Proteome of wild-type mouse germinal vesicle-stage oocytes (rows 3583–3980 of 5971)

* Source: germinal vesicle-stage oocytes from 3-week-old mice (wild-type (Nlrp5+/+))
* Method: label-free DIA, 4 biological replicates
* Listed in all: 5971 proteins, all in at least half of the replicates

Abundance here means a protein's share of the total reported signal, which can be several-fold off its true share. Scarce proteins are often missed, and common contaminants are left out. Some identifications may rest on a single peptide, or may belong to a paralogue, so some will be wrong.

Exoc2 (Exocyst complex component 2): 22 ppm; Rabep1 (Rab GTPase-binding effector protein 1): 22 ppm; Washc2 (WASH complex subunit 2): 22 ppm; Epdr1 (Mammalian ependymin-related protein 1): 22 ppm; Srrd (SRR1-like protein): 22 ppm; Anapc5 (Anaphase-promoting complex subunit 5): 22 ppm; Pcyt2 (Ethanolamine-phosphate cytidylyltransferase): 22 ppm; Mtss1 (Protein MTSS 1): 22 ppm; Gorab (RAB6-interacting golgin): 22 ppm; Cops8 (COP9 signalosome complex subunit 8): 22 ppm; Stmn2 (Stathmin-2): 22 ppm; Ripk2 (Receptor-interacting serine/threonine-protein kinase 2): 22 ppm; Srgap2 (SLIT-ROBO Rho GTPase-activating protein 2): 22 ppm; Gorasp2 (Golgi reassembly-stacking protein 2): 22 ppm; Gid4 (Glucose-induced degradation protein 4 homolog): 22 ppm; Wdfy3 (WD repeat and FYVE domain-containing protein 3): 22 ppm; Scrn3 (Secernin-3): 22 ppm; Usp39 (Ubiquitin carboxyl-terminal hydrolase 39): 22 ppm; Nle1 (Notchless protein homolog 1): 22 ppm; Trpm7 (Transient receptor potential cation channel subfamily M member 7): 22 ppm; Tmem214 (Transmembrane protein 214): 22 ppm; Asah1 (Acid ceramidase): 22 ppm; Pwp2 (Periodic tryptophan protein 2 homolog): 22 ppm; Ubash3b (Ubiquitin-associated and SH3 domain-containing protein B): 22 ppm; Krt18 (Keratin, type I cytoskeletal 18): 22 ppm.
Slc6a9 (Sodium- and chloride-dependent glycine transporter 1): 22 ppm; Jag1 (Protein jagged-1): 22 ppm; Senp3 (Sentrin-specific protease 3): 22 ppm; Colgalt1 (Procollagen galactosyltransferase 1): 22 ppm; Rffl (E3 ubiquitin-protein ligase rififylin): 21 ppm; Tgoln1/Tgoln2 (Trans-Golgi network integral membrane protein 1): 21 ppm; Pbk (Lymphokine-activated killer T-cell-originated protein kinase): 21 ppm; Hdac1 (Histone deacetylase 1): 21 ppm; Ivns1abp (Influenza virus NS1A-binding protein homolog): 21 ppm; H6pd (GDH/6PGL endoplasmic bifunctional protein): 21 ppm; Maco1 (Macoilin): 21 ppm; Usp28 (Ubiquitin carboxyl-terminal hydrolase 28): 21 ppm; Dnai7 (Dynein axonemal intermediate chain 7): 21 ppm; Carmil1 (F-actin-uncapping protein LRRC16A): 21 ppm; Nectin2 (Nectin-2): 21 ppm; Arhgap5 (Rho GTPase-activating protein 5): 21 ppm; Praf2 (PRA1 family protein 2): 21 ppm; Pum2 (Pumilio homolog 2): 21 ppm; Prom1 (Prominin-1): 21 ppm; Ddah1 (N(G),N(G)-dimethylarginine dimethylaminohydrolase 1): 21 ppm; Rnf17 (RING finger protein 17): 21 ppm; Stard7 (StAR-related lipid transfer protein 7, mitochondrial): 21 ppm; Chid1 (Chitinase domain-containing protein 1): 21 ppm; Marveld2 (MARVEL domain-containing protein 2): 21 ppm; Stn1 (CST complex subunit STN1): 21 ppm.
Marcksl1 (MARCKS-related protein): 21 ppm; Sap30bp (SAP30-binding protein): 21 ppm; Pank4 (4'-phosphopantetheine phosphatase): 21 ppm; Ssu72 (RNA polymerase II subunit A C-terminal domain phosphatase SSU72): 21 ppm; Gpkow (G-patch domain and KOW motifs-containing protein): 21 ppm; Ddx20 (Probable ATP-dependent RNA helicase DDX20): 21 ppm; Cnnm3 (Metal transporter CNNM3): 21 ppm; Atp11a (Phospholipid-transporting ATPase IH): 21 ppm; Mttp (Microsomal triglyceride transfer protein large subunit): 21 ppm; Cep55 (Centrosomal protein of 55 kDa): 21 ppm; Ppic (Peptidyl-prolyl cis-trans isomerase C): 21 ppm; Erh (Enhancer of rudimentary homolog): 21 ppm; Mrpl9 (Large ribosomal subunit protein bL9m): 21 ppm; Vps18 (Vacuolar protein sorting-associated protein 18 homolog): 21 ppm; Reep4 (Receptor expression-enhancing protein 4): 21 ppm; Asap1 (Arf-GAP with SH3 domain, ANK repeat and PH domain-containing protein 1): 21 ppm; D7Ertd443e ((E2-independent) E3 ubiquitin-conjugating enzyme FATS): 21 ppm; Trank1 (TPR and ankyrin repeat-containing protein 1): 21 ppm; Ca2 (Carbonic anhydrase 2): 21 ppm; Kif13a (Kinesin-like protein KIF13A): 21 ppm; Mpdz (Multiple PDZ domain protein): 21 ppm; Sfn (14-3-3 protein sigma): 21 ppm; Aldh3b1 (Aldehyde dehydrogenase family 3 member B1): 21 ppm; Slc25a16 (Solute carrier family 25 member 16): 21 ppm; Phex (Phosphate-regulating neutral endopeptidase PHEX): 21 ppm.
Fhl3 (Four and a half LIM domains protein 3): 21 ppm; Gmeb2 (Glucocorticoid modulatory element-binding protein 2): 21 ppm; Vps9d1 (VPS9 domain-containing protein 1): 21 ppm; Pdcl3 (Phosducin-like protein 3): 21 ppm; Gnptg (N-acetylglucosamine-1-phosphotransferase subunit gamma): 21 ppm; P01631 (Ig kappa chain V-II region 26-10): 21 ppm; Nfx1 (Transcriptional repressor NF-X1): 21 ppm; Otub2 (Ubiquitin thioesterase OTUB2): 21 ppm; Nudt16l1 (Tudor-interacting repair regulator protein): 21 ppm; Fzr1 (Fizzy-related protein homolog): 21 ppm; Tubgcp3 (Gamma-tubulin complex component 3): 21 ppm; Gigyf2 (GRB10-interacting GYF protein 2): 21 ppm; Emc3 (ER membrane protein complex subunit 3): 21 ppm; Scarb1 (Scavenger receptor class B member 1): 21 ppm; Orc5 (Origin recognition complex subunit 5): 21 ppm; Inpp4a (Inositol polyphosphate-4-phosphatase type I A): 21 ppm; Mapk9 (Mitogen-activated protein kinase 9): 21 ppm; Slc15a4 (Solute carrier family 15 member 4): 21 ppm; Eif4e2 (Eukaryotic translation initiation factor 4E type 2): 21 ppm; Bin1 (Myc box-dependent-interacting protein 1): 21 ppm; Arhgap10 (Rho GTPase-activating protein 10): 21 ppm; Brap (BRCA1-associated protein): 21 ppm; Gpr180 (Integral membrane protein GPR180): 21 ppm; Rabl6 (Rab-like protein 6): 21 ppm; Nos1 (Nitric oxide synthase 1): 21 ppm.
Sbno1 (Protein strawberry notch homolog 1): 21 ppm; Rplp2 (Large ribosomal subunit protein P2): 21 ppm; Cyhr1: 21 ppm; Gtf3c2 (General transcription factor 3C polypeptide 2): 21 ppm; Tmem65 (Transmembrane protein 65): 21 ppm; Fbxl22 (F-box and leucine-rich protein 22): 21 ppm; Homer2 (Homer protein homolog 2): 21 ppm; Clip4 (CAP-Gly domain-containing linker protein 4): 21 ppm; Klc3 (Kinesin light chain 3): 21 ppm; Anapc4 (Anaphase-promoting complex subunit 4): 21 ppm; Dennd10 (DENN domain-containing protein 10): 21 ppm; Q9D9H8 (Mitochondrial protein C2orf69 homolog): 21 ppm; Rfx5 (DNA-binding protein Rfx5): 21 ppm; Pigb (GPI alpha-1,2-mannosyltransferase 3): 21 ppm; Pcbp3 (Poly(rC)-binding protein 3): 21 ppm; Leprot (Leptin receptor gene-related protein): 20 ppm; Kmt2c (Histone-lysine N-methyltransferase 2C): 20 ppm; Plcg2 (1-phosphatidylinositol 4,5-bisphosphate phosphodiesterase gamma-2): 20 ppm; Eif1/Eif1b (Eukaryotic translation initiation factor 1): 20 ppm; Get1 (Guided entry of tail-anchored proteins factor 1): 20 ppm; Trps1 (Zinc finger transcription factor Trps1): 20 ppm; Klc2 (Kinesin light chain 2): 20 ppm; Shq1 (Protein SHQ1 homolog): 20 ppm; Lzts2 (Leucine zipper putative tumor suppressor 2): 20 ppm; Hnrnpul1 (Heterogeneous nuclear ribonucleoprotein U-like protein 1): 20 ppm.
Pex26 (Peroxisome assembly protein 26): 20 ppm; Acyp1 (Acylphosphatase-1): 20 ppm; Tfcp2 (Alpha-globin transcription factor CP2): 20 ppm; Naga (Alpha-N-acetylgalactosaminidase): 20 ppm; Mov10 (Putative helicase MOV-10): 20 ppm; Ppfibp1 (Liprin-beta-1): 20 ppm; Atg13 (Autophagy-related protein 13): 20 ppm; Acsf3 (Malonate--CoA ligase ACSF3, mitochondrial): 20 ppm; Dsn1 (Kinetochore-associated protein DSN1 homolog): 20 ppm; Rcan3 (Calcipressin-3): 20 ppm; Maip1 (m-AAA protease-interacting protein 1, mitochondrial): 20 ppm; Atox1 (Copper transport protein ATOX1): 20 ppm; Q6PIU9 (Uncharacterized protein FLJ45252 homolog): 20 ppm; Atl2 (Atlastin-2): 20 ppm; Pfdn5 (Prefoldin subunit 5): 20 ppm; Lpp (Lipoma-preferred partner homolog): 20 ppm; Fkbp15 (FK506-binding protein 15): 20 ppm; Vps28 (Vacuolar protein sorting-associated protein 28 homolog): 20 ppm; Rgs17 (Regulator of G-protein signaling 17): 20 ppm; Lmbrd2 (G-protein coupled receptor-associated protein LMBRD2): 20 ppm; Smad4 (Mothers against decapentaplegic homolog 4): 20 ppm; Gtf3c5 (General transcription factor 3C polypeptide 5): 20 ppm; Tvp23b (Golgi apparatus membrane protein TVP23 homolog B): 20 ppm; Srsf5 (Serine/arginine-rich splicing factor 5): 20 ppm; Ctdnep1 (CTD nuclear envelope phosphatase 1): 20 ppm.
Dclre1a (DNA cross-link repair 1A protein): 20 ppm; Stk4 (Serine/threonine-protein kinase 4): 20 ppm; Whamm (WASP homolog-associated protein with actin, membranes and microtubules): 20 ppm; Fbxo31 (F-box only protein 31): 20 ppm; Hdgfl2 (Hepatoma-derived growth factor-related protein 2): 20 ppm; Trip6 (Thyroid receptor-interacting protein 6): 20 ppm; Polr3b (DNA-directed RNA polymerase III subunit RPC2): 20 ppm; Ccdc186 (Coiled-coil domain-containing protein 186): 20 ppm; Syne3 (Nesprin-3): 20 ppm; Fkbp9 (Peptidyl-prolyl cis-trans isomerase FKBP9): 20 ppm; Gxylt1 (Glucoside xylosyltransferase 1): 20 ppm; Ik (Protein Red): 20 ppm; Mcmbp (Mini-chromosome maintenance complex-binding protein): 20 ppm; Purb (Transcriptional regulator protein Pur-beta): 20 ppm; Gucy2e (Retinal guanylyl cyclase 1): 20 ppm; Ppp1r8 (Nuclear inhibitor of protein phosphatase 1): 20 ppm; Mrps15 (Small ribosomal subunit protein uS15m): 20 ppm; Metap1d (Methionine aminopeptidase 1D, mitochondrial): 20 ppm; Dipk1b (Divergent protein kinase domain 1B): 20 ppm; Wiz (Protein Wiz): 20 ppm; Tbc1d8b (TBC1 domain family member 8B): 20 ppm; Tango2 (Transport and Golgi organization 2 homolog): 20 ppm; Disc1 (Disrupted in schizophrenia 1 homolog): 20 ppm; Ptprd (Receptor-type tyrosine-protein phosphatase delta): 20 ppm; Dstyk (Dual serine/threonine and tyrosine protein kinase): 20 ppm.
Flot1 (Flotillin-1): 20 ppm; Tmem109 (Voltage-gated monoatomic cation channel TMEM109): 20 ppm; Gga1 (ADP-ribosylation factor-binding protein GGA1): 20 ppm; Agpat3 (1-acyl-sn-glycerol-3-phosphate acyltransferase gamma): 20 ppm; Kpna1 (Importin subunit alpha-5): 20 ppm; Msrb3 (Methionine-R-sulfoxide reductase B3, mitochondrial): 20 ppm; Paxip1 (PAX-interacting protein 1): 20 ppm; Atp11b (Phospholipid-transporting ATPase IF): 20 ppm; Txndc11 (Thioredoxin domain-containing protein 11): 20 ppm; Ube2c (Ubiquitin-conjugating enzyme E2 C): 20 ppm; Nkd2 (Protein naked cuticle homolog 2): 20 ppm; Gns (N-acetylglucosamine-6-sulfatase): 20 ppm; Slc9a3 (Sodium/hydrogen exchanger 3): 20 ppm; Gnpnat1 (Glucosamine 6-phosphate N-acetyltransferase): 20 ppm; Nopchap1 (NOP protein chaperone 1): 20 ppm; Rps15 (Small ribosomal subunit protein uS19): 20 ppm; Mbd3 (Methyl-CpG-binding domain protein 3): 20 ppm; Cd2bp2 (CD2 antigen cytoplasmic tail-binding protein 2): 20 ppm; Alg12 (Dol-P-Man:Man(7)GlcNAc(2)-PP-Dol alpha-1,6-mannosyltransferase): 20 ppm; Nup62 (Nuclear pore glycoprotein p62): 20 ppm; Psrc1 (Proline/serine-rich coiled-coil protein 1): 20 ppm; Asap2 (Arf-GAP with SH3 domain, ANK repeat and PH domain-containing protein 2): 20 ppm; Traf3 (TNF receptor-associated factor 3): 20 ppm; Ube2h (Ubiquitin-conjugating enzyme E2 H): 20 ppm; Coq8b (Atypical kinase COQ8B, mitochondrial): 20 ppm.
Kpna3 (Importin subunit alpha-4): 19 ppm; Mrps7 (Small ribosomal subunit protein uS7m): 19 ppm; Nme3 (Nucleoside diphosphate kinase 3): 19 ppm; Tspan13 (Tetraspanin-13): 19 ppm; Ripk1 (Receptor-interacting serine/threonine-protein kinase 1): 19 ppm; Otud6b (Deubiquitinase OTUD6B): 19 ppm; Anxa1 (Annexin A1): 19 ppm; Dnajc19 (Mitochondrial import inner membrane translocase subunit TIM14): 19 ppm; ENSEMBL:ENSBTAP00000018574: 19 ppm; Col4a2 (Collagen alpha-2(IV) chain): 19 ppm; Sumf1 (Formylglycine-generating enzyme): 19 ppm; Mrpl18 (Large ribosomal subunit protein uL18m): 19 ppm; Vps35l (VPS35 endosomal protein-sorting factor-like): 19 ppm; Cpt1a (Carnitine O-palmitoyltransferase 1, liver isoform): 19 ppm; Tprn (Taperin): 19 ppm; Med1 (Mediator of RNA polymerase II transcription subunit 1): 19 ppm; Gpx7 (Glutathione peroxidase 7): 19 ppm; Klhl22 (Kelch-like protein 22): 19 ppm; Camsap1 (Calmodulin-regulated spectrin-associated protein 1): 19 ppm; Epb41 (Protein 4.1): 19 ppm; Bcas3 (BCAS3 microtubule associated cell migration factor): 19 ppm; Ecd (Protein ecdysoneless homolog): 19 ppm; Nudt2 (Bis(5'-nucleosyl)-tetraphosphatase [asymmetrical]): 19 ppm; Erap1 (Endoplasmic reticulum aminopeptidase 1): 19 ppm; F8a1 (40-kDa huntingtin-associated protein): 19 ppm.
Cox16 (Cytochrome c oxidase assembly protein COX16 homolog, mitochondrial): 19 ppm; Icmt (Protein-S-isoprenylcysteine O-methyltransferase): 19 ppm; Nob1 (RNA-binding protein NOB1): 19 ppm; Rwdd1 (RWD domain-containing protein 1): 19 ppm; Tmem201 (Transmembrane protein 201): 19 ppm; Gtf2h2 (General transcription factor IIH subunit 2): 19 ppm; Ybx1 (Y-box-binding protein 1): 19 ppm; Bckdhb (2-oxoisovalerate dehydrogenase subunit beta, mitochondrial): 19 ppm; Gmpr (GMP reductase 1): 19 ppm; Zyg11b (Protein zyg-11 homolog B): 19 ppm; Rps6ka6 (Ribosomal protein S6 kinase alpha-6): 19 ppm; Tagln2 (Transgelin-2): 19 ppm; Wee2 (Wee1-like protein kinase 2): 19 ppm; Sfswap (Splicing factor, suppressor of white-apricot homolog): 19 ppm; Syt7 (Synaptotagmin-7): 19 ppm; Slc6a6 (Sodium- and chloride-dependent taurine transporter): 19 ppm; Ccny (Cyclin-Y): 19 ppm; Rufy2 (RUN and FYVE domain-containing protein 2): 19 ppm; Frmd8 (FERM domain-containing protein 8): 19 ppm; L3hypdh (Trans-L-3-hydroxyproline dehydratase): 19 ppm; Uqcc2 (Ubiquinol-cytochrome c reductase complex assembly factor 2): 19 ppm; Lxn (Latexin): 19 ppm; Rab6b (Ras-related protein Rab-6B): 19 ppm; Fhip2a (FHF complex subunit HOOK interacting protein 2A): 19 ppm; Ass1 (Argininosuccinate synthase): 19 ppm.
Elmo1 (Engulfment and cell motility protein 1): 19 ppm; Gtsf1 (Gametocyte-specific factor 1): 19 ppm; Zc3h14 (Zinc finger CCCH domain-containing protein 14): 19 ppm; Cdk12 (Cyclin-dependent kinase 12): 19 ppm; Hgh1 (Protein HGH1 homolog): 19 ppm; Aoc3 (Amine oxidase [copper-containing] 3): 19 ppm; Smpd1 (Sphingomyelin phosphodiesterase): 19 ppm; Qpctl (Glutaminyl-peptide cyclotransferase-like protein): 19 ppm; Tmed5 (Transmembrane emp24 domain-containing protein 5): 19 ppm; Nufip2 (FMR1-interacting protein NUFIP2): 19 ppm; Ezr (Ezrin): 19 ppm; Pts (6-pyruvoyl tetrahydrobiopterin synthase): 19 ppm; Fcho1 (F-BAR domain only protein 1): 19 ppm; Znf598 (E3 ubiquitin-protein ligase ZNF598): 19 ppm; Patl1 (Protein PAT1 homolog 1): 19 ppm; Dcp2 (m7GpppN-mRNA hydrolase): 19 ppm; Dhdh (Trans-1,2-dihydrobenzene-1,2-diol dehydrogenase): 19 ppm; C1galt1c1 (C1GALT1-specific chaperone 1): 19 ppm; Ago3 (Protein argonaute-3): 19 ppm; Chic2 (Cysteine-rich hydrophobic domain-containing protein 2): 19 ppm; Xpo4 (Exportin-4): 19 ppm; Scamp2 (Secretory carrier-associated membrane protein 2): 19 ppm; Trim27 (Zinc finger protein RFP): 19 ppm; Septin6 (Septin-6): 19 ppm; Atp7a (Copper-transporting ATPase 1): 19 ppm.
Nxt2/Nxt1 (NTF2-related export protein 2): 19 ppm; Ilk (Scaffold protein ILK): 19 ppm; Cep120 (Centrosomal protein of 120 kDa): 19 ppm; Gipc1 (PDZ domain-containing protein GIPC1): 19 ppm; Xrn2 (5'-3' exoribonuclease 2): 19 ppm; Trim36 (E3 ubiquitin-protein ligase Trim36): 19 ppm; Erlin1 (Erlin-1): 19 ppm; Crybg3 (Beta/gamma crystallin domain-containing protein 3): 19 ppm; Rasgrp1 (RAS guanyl-releasing protein 1): 19 ppm; Arpc5 (Actin-related protein 2/3 complex subunit 5): 19 ppm; Gabpa (GA-binding protein alpha chain): 19 ppm; Amt (Aminomethyltransferase, mitochondrial): 19 ppm; Mrpl1 (Large ribosomal subunit protein uL1m): 19 ppm; Suco (SUN domain-containing ossification factor): 19 ppm; Apmap (Adipocyte plasma membrane-associated protein): 19 ppm; Cep170 (Centrosomal protein of 170 kDa): 19 ppm; Ppp1r3f (Protein phosphatase 1 regulatory subunit 3F): 18 ppm; Rcn1 (Reticulocalbin-1): 18 ppm; Parn (Poly(A)-specific ribonuclease PARN): 18 ppm; Flcn (Folliculin): 18 ppm; Elavl3 (ELAV-like protein 3): 18 ppm; Lnx2 (Ligand of Numb protein X 2): 18 ppm; Dhx8 (ATP-dependent RNA helicase DHX8): 18 ppm; Mmaa (Methylmalonic aciduria type A homolog, mitochondrial): 18 ppm; Noc4l (Nucleolar complex protein 4 homolog): 18 ppm.
Iqgap2 (Ras GTPase-activating-like protein IQGAP2): 18 ppm; Pofut2 (GDP-fucose protein O-fucosyltransferase 2): 18 ppm; Apbb1 (Amyloid beta precursor protein binding family B member 1): 18 ppm; Amh (Muellerian-inhibiting factor): 18 ppm; Exosc7 (Exosome complex exonuclease RRP42): 18 ppm; Golga7 (Golgin subfamily A member 7): 18 ppm; Cryzl2 (Quinone oxidoreductase-like protein 2): 18 ppm; Vps26c (Vacuolar protein sorting-associated protein 26C): 18 ppm; Timm23 (Mitochondrial import inner membrane translocase subunit Tim23): 18 ppm; Dnajb12 (DnaJ homolog subfamily B member 12): 18 ppm; E2f5 (Transcription factor E2F5): 18 ppm; Mrpl3 (Large ribosomal subunit protein uL3m): 18 ppm; Casp8 (Caspase-8): 18 ppm; Fam210a (Protein FAM210A): 18 ppm; Slmap (Sarcolemmal membrane-associated protein): 18 ppm; Riox2 (Ribosomal oxygenase 2): 18 ppm; Mettl8 (tRNA N(3)-cytidine methyltransferase METTL8, mitochondrial): 18 ppm; Dip2b (Disco-interacting protein 2 homolog B): 18 ppm; Trim33 (E3 ubiquitin-protein ligase TRIM33): 18 ppm; Swap70 (Switch-associated protein 70): 18 ppm; Slc30a9 (Proton-coupled zinc antiporter SLC30A9, mitochondrial): 18 ppm; Pex16 (Peroxisomal membrane protein PEX16): 18 ppm; Glt8d1 (Glycosyltransferase 8 domain-containing protein 1): 18 ppm; Ppp2r1b (Serine/threonine-protein phosphatase 2A 65 kDa regulatory subunit A beta isoform): 18 ppm; Mrpl12 (Large ribosomal subunit protein bL12m): 18 ppm.
Lss (Lanosterol synthase): 18 ppm; Septin10 (Septin-10): 18 ppm; Clns1a (Methylosome subunit pICln): 18 ppm; Rpusd4 (Pseudouridylate synthase RPUSD4, mitochondrial): 18 ppm; Pptc7 (Protein phosphatase PTC7 homolog): 18 ppm; Rbm28 (RNA-binding protein 28): 18 ppm; Cables1 (CDK5 and ABL1 enzyme substrate 1): 18 ppm; Gpr89 (Golgi pH regulator): 18 ppm; Dcaf7 (DDB1- and CUL4-associated factor 7): 18 ppm; Fbxl4 (F-box/LRR-repeat protein 4): 18 ppm; Pyroxd1 (Pyridine nucleotide-disulfide oxidoreductase domain-containing protein 1): 18 ppm; Klhl42 (Kelch-like protein 42): 18 ppm; Rnaseh2b (Ribonuclease H2 subunit B): 18 ppm; Edem3 (ER degradation-enhancing alpha-mannosidase-like protein 3): 18 ppm; Rcor3 (REST corepressor 3): 18 ppm; Agpat5 (1-acyl-sn-glycerol-3-phosphate acyltransferase epsilon): 18 ppm; Slc35a2 (UDP-galactose translocator): 18 ppm; Prxl2b (Prostamide/prostaglandin F synthase): 18 ppm; Rab27b (Ras-related protein Rab-27B): 18 ppm; Pld6 (Mitochondrial cardiolipin hydrolase): 18 ppm; Mrpl46 (Large ribosomal subunit protein mL46): 18 ppm; Tesk2 (Dual specificity testis-specific protein kinase 2): 18 ppm; Rint1 (RAD50-interacting protein 1): 18 ppm; Dzip3 (E3 ubiquitin-protein ligase DZIP3): 18 ppm; Mastl (Serine/threonine-protein kinase greatwall): 18 ppm.
Mavs (Mitochondrial antiviral-signaling protein): 18 ppm; Psme1 (Proteasome activator complex subunit 1): 18 ppm; Col3a1 (Collagen alpha-1(III) chain): 18 ppm; Capg (Macrophage-capping protein): 18 ppm; Katna1 (Katanin p60 ATPase-containing subunit A1): 18 ppm; Ttf2 (Transcription termination factor 2): 18 ppm; Prr5l (Proline-rich protein 5-like): 18 ppm; Nt5c3a (Cytosolic 5'-nucleotidase 3A): 18 ppm; Ssh1 (Protein phosphatase Slingshot homolog 1): 18 ppm; Atg4b (Cysteine protease ATG4B): 18 ppm; Fam98b (Protein FAM98B): 18 ppm; Guf1 (Translation factor Guf1, mitochondrial): 18 ppm; Clvs2 (Clavesin-2): 18 ppm; Tasor (Protein TASOR): 18 ppm; Mul1 (Mitochondrial ubiquitin ligase activator of NFKB 1): 18 ppm; Trim41 (E3 ubiquitin-protein ligase TRIM41): 18 ppm; B4galnt2 (Beta-1,4 N-acetylgalactosaminyltransferase 2): 18 ppm; Sfxn5 (Sideroflexin-5): 18 ppm; Gltp (Glycolipid transfer protein): 18 ppm; Unc119b (Protein unc-119 homolog B): 18 ppm; Pald1 (Paladin): 18 ppm; Pdzd8 (PDZ domain-containing protein 8): 18 ppm; Eri3 (ERI1 exoribonuclease 3): 18 ppm; Btbd9 (BTB/POZ domain-containing protein 9): 18 ppm; Ncbp3 (Nuclear cap-binding protein subunit 3): 18 ppm.
Mrps9 (Small ribosomal subunit protein uS9m): 18 ppm; Ptprs (Receptor-type tyrosine-protein phosphatase S): 18 ppm; Rrn3 (RNA polymerase I-specific transcription initiation factor RRN3): 18 ppm; Snf8 (Vacuolar-sorting protein SNF8): 18 ppm; C4b (Complement C4-B): 18 ppm; Akap7 (A-kinase anchor protein 7 isoform gamma): 18 ppm; Eral1 (GTPase Era, mitochondrial): 18 ppm; Tmem175 (Endosomal/lysosomal proton channel TMEM175): 18 ppm; Rpl32 (Large ribosomal subunit protein eL32): 18 ppm; Crnkl1 (Crooked neck-like protein 1): 18 ppm; Slc27a3 (Long-chain fatty acid transport protein 3): 17 ppm; Ranbp10 (Ran-binding protein 10): 17 ppm; Mrps28 (Small ribosomal subunit protein bS1m): 17 ppm; Tmem87b (Transmembrane protein 87B): 17 ppm; Hmgb3 (High mobility group protein B3): 17 ppm; Cbl (E3 ubiquitin-protein ligase CBL): 17 ppm; Apba2 (Amyloid-beta A4 precursor protein-binding family A member 2): 17 ppm; Dnajc25 (DnaJ homolog subfamily C member 25): 17 ppm; Nat10 (RNA cytidine acetyltransferase): 17 ppm; Acad8 (Isobutyryl-CoA dehydrogenase, mitochondrial): 17 ppm; Atp13a2 (Polyamine-transporting ATPase 13A2): 17 ppm; Mex3c (RNA-binding E3 ubiquitin-protein ligase MEX3C): 17 ppm; Ndufaf1 (Complex I intermediate-associated protein 30, mitochondrial): 17 ppm.